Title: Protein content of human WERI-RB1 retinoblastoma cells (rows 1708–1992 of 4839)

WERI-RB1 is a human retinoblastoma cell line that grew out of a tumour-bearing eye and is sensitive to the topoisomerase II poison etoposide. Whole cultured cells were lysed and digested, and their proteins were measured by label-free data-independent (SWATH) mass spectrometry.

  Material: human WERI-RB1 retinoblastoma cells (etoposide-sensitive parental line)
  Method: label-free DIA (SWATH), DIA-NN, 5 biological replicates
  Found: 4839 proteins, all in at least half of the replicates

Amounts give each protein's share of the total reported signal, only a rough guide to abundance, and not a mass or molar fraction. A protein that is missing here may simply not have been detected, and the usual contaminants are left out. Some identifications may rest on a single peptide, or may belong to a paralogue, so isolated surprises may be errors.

SLC25A22: 78 ppm; NCBP2: 78 ppm; STK24/STK26: 78 ppm; ARF5: 78 ppm; NPM3: 78 ppm; GAPVD1: 78 ppm; PLCG1: 77 ppm; LYPLA2: 77 ppm.
NRF1: 77 ppm; TLN1: 77 ppm; LAMTOR1: 77 ppm; CIAO1: 77 ppm; UBE2E1: 77 ppm; NAPRT: 77 ppm; NUP210: 77 ppm; ATP2B3/ATP2B2/ATP2B4/…: 77 ppm.
COPS2: 77 ppm; S100A16: 77 ppm; IGF2BP2: 76 ppm; GPALPP1: 76 ppm; NOSIP: 76 ppm; FXN: 76 ppm; LTA4H: 76 ppm; CHRAC1: 76 ppm.
XPOT: 76 ppm; PDXP: 76 ppm; EIF2AK2: 76 ppm; CHD1L: 76 ppm; GATD1: 76 ppm; SPAG9: 76 ppm; MCC: 76 ppm; CPNE9/CPNE4/CPNE8/…: 76 ppm.
PYM1: 76 ppm; SELENBP1: 76 ppm; SKIC8: 76 ppm; COPE: 76 ppm; PCK2: 76 ppm; UBL4A: 76 ppm; MRPL47: 76 ppm; ATP2B4/ATP2B1: 76 ppm.
TXLNA: 75 ppm; MRPL49: 75 ppm; ZFR: 75 ppm; NOP10: 75 ppm; CDH2: 75 ppm; DOHH: 75 ppm; NCAPD2: 75 ppm; UBXN7: 75 ppm.
BRI3BP: 75 ppm; CNN2: 75 ppm; LAS1L: 75 ppm; MEIS1/MEIS2/MEIS3: 75 ppm; COPS3: 75 ppm; GTF2F1: 75 ppm; NFYC: 75 ppm; RNF114: 75 ppm.
CTCF: 75 ppm; OGDH: 75 ppm; TCF12: 75 ppm; COA4: 74 ppm; OXCT1: 74 ppm; MRPL43: 74 ppm; ANXA6: 74 ppm; NUDT4B/NUDT4: 74 ppm.
PGAM5: 74 ppm; TIMM9: 74 ppm; TIMM8A: 73 ppm; SLBP: 73 ppm; TP53I11: 73 ppm; DACH1: 73 ppm; NOL4L: 73 ppm; PPT1: 73 ppm.
CDCA8: 73 ppm; GLRX: 73 ppm; SEC61B: 73 ppm; GFM1: 73 ppm; CCDC43: 73 ppm; FTSJ3: 73 ppm; GRIPAP1: 73 ppm; RHEB: 73 ppm.
FN3KRP: 73 ppm; CRIP2: 73 ppm; PPP2R2A: 73 ppm; GPATCH11: 73 ppm; GNAT2: 73 ppm; RABL3: 72 ppm; CBR3/CBR1: 72 ppm; PBDC1: 72 ppm.
NUFIP2: 72 ppm; PREP: 72 ppm; NAA11/NAA10: 72 ppm; MTREX: 72 ppm; NDUFB1: 72 ppm; AARSD1: 72 ppm; GSS: 72 ppm; DHRS7: 72 ppm.
GPHN: 72 ppm; CYTH1: 72 ppm; PRPSAP1/PRPSAP2: 72 ppm; CCDC117: 72 ppm; RRP9: 72 ppm; SNX2/SNX1: 72 ppm; MRPS28: 71 ppm; DAP3: 71 ppm.
NUDT3: 71 ppm; PGM1: 71 ppm; HMGN5: 71 ppm; TBCC: 71 ppm; HEXIM1: 71 ppm; CFAP20: 71 ppm; KIF4A: 71 ppm; MRPL38: 71 ppm.
CD63: 71 ppm; SEPTIN3: 71 ppm; CDC34: 71 ppm; TMSB4X: 71 ppm; MCMBP: 71 ppm; KRR1: 71 ppm; TECR: 71 ppm; KRI1: 71 ppm.
MYG1: 71 ppm; RABL6: 71 ppm; PFKP/PFKL/PFKM: 71 ppm; GPRIN3: 71 ppm; EPS15L1: 71 ppm; THOP1: 71 ppm; PLPBP: 71 ppm; ZNF526: 70 ppm.
OCIAD2: 70 ppm; VPS26A: 70 ppm; MRPL53: 70 ppm; ANXA7: 70 ppm; UFL1: 70 ppm; MLLT11: 70 ppm; NNT: 70 ppm; TBL1Y/TBL1XR1/TBL1X: 70 ppm.
EIF3L: 70 ppm; HLA-B/HLA-H/HLA-A/…: 70 ppm; HARS1/HARS2: 70 ppm; ZMYM2: 70 ppm; PBX1/PBX2: 70 ppm; CETN3: 70 ppm; GLCCI1: 70 ppm; ARPC2: 70 ppm.
SUGT1: 70 ppm; GTF2B: 70 ppm; NXF1: 70 ppm; SPCS2: 69 ppm; COPS6: 69 ppm; TRMT10C: 69 ppm; LRRFIP1: 69 ppm; CDK2AP1: 69 ppm.
BRD4: 69 ppm; NT5C: 69 ppm; CTH: 69 ppm; MXRA7: 69 ppm; SDSL: 69 ppm; PABPC4: 69 ppm; PLBD2: 69 ppm; GORASP2: 69 ppm.
MRPL54: 69 ppm; GRWD1: 69 ppm; SORD: 69 ppm; TTC1: 69 ppm; GDAP1: 69 ppm; DDI2: 69 ppm; NOP16: 68 ppm; SH3GLB2: 68 ppm.
SNX27: 68 ppm; U2SURP: 68 ppm; NAPG: 68 ppm; NAE1: 68 ppm; MRPL42: 68 ppm; ZCCHC8: 68 ppm; SDF4: 68 ppm; MTA2: 68 ppm.
RCOR3/RCOR1: 68 ppm; ARL2: 68 ppm; CAMK2D: 68 ppm; EIF3I: 67 ppm; RAB33B: 67 ppm; POGLUT2: 67 ppm; PPIL3: 67 ppm; MEAF6: 67 ppm.
SLC44A1: 67 ppm; BCL7B: 67 ppm; WDR5: 67 ppm; NUP107: 67 ppm; MIX23: 66 ppm; ADRM1: 66 ppm; EIF4A2: 66 ppm; PPP1R14B: 66 ppm.
PITHD1: 66 ppm; RBM42: 66 ppm; CEBPZ: 66 ppm; RTF1: 66 ppm; FLOT1: 66 ppm; NSMCE2: 66 ppm; NDUFAF3: 66 ppm; GNPDA1: 66 ppm.
CXADR: 66 ppm; AKAP8L: 66 ppm; NISCH: 66 ppm; RIF1: 66 ppm; CHMP5: 66 ppm; EXOSC9: 66 ppm; XPO5: 66 ppm; UBE2R2: 66 ppm.
SNCA: 66 ppm; NT5C3B: 66 ppm; GATAD2B: 66 ppm; HLA-C: 65 ppm; FRG1: 65 ppm; NDUFA6: 65 ppm; SPAG7: 65 ppm; MRPL19: 65 ppm.
TBCE: 65 ppm; PDCL: 65 ppm; MRPS9: 65 ppm; ALDH5A1: 65 ppm; SYAP1: 65 ppm; PHAX: 65 ppm; SLK: 65 ppm; AIPL1: 65 ppm.
ARK2N: 65 ppm; HLA-G/HLA-B/HLA-H/…: 65 ppm; GPC2: 65 ppm; CES5A: 65 ppm; OAT: 65 ppm; HTRA3/HTRA2: 64 ppm; TMEM33: 64 ppm; L1CAM: 64 ppm.
EXOSC6: 64 ppm; MSH3: 64 ppm; DCK: 64 ppm; CD320: 64 ppm; GABPA: 64 ppm; LYSMD1: 64 ppm; CLGN: 64 ppm; GBE1: 64 ppm.
SNAPIN: 63 ppm; ARRB2: 63 ppm; EXOSC7: 63 ppm; CDK6: 63 ppm; SPIN1: 63 ppm; SEPTIN8: 63 ppm; WDR43: 63 ppm; CCDC134: 63 ppm.
TDRKH: 63 ppm; USP11: 63 ppm; SEZ6L2: 63 ppm; AKT1S1: 63 ppm; DDX18: 63 ppm; BPNT1: 63 ppm; GADD45GIP1: 63 ppm; NCS1: 63 ppm.
GAP43: 62 ppm; DCTN3: 62 ppm; HUWE1: 62 ppm; MRPL11: 62 ppm; UBE2A: 62 ppm; CRELD2: 62 ppm; NUP155: 62 ppm; PDRG1: 62 ppm.
CADPS/CADPS2: 62 ppm; VMA21: 62 ppm; MAP7D1: 62 ppm; WASF3: 62 ppm; SUCLG2: 62 ppm; LPCAT1: 62 ppm; POLR2E: 62 ppm; TSNAX: 62 ppm.
HEXB: 62 ppm; PRPF38B: 62 ppm; NLN: 62 ppm; MAT2B: 62 ppm; PCBD2: 62 ppm; RNMT: 62 ppm; CD47: 61 ppm; COPS5: 61 ppm.
NDUFS5: 61 ppm; CPNE3: 61 ppm; AP2M1: 61 ppm; YY1: 61 ppm; NIT2: 61 ppm.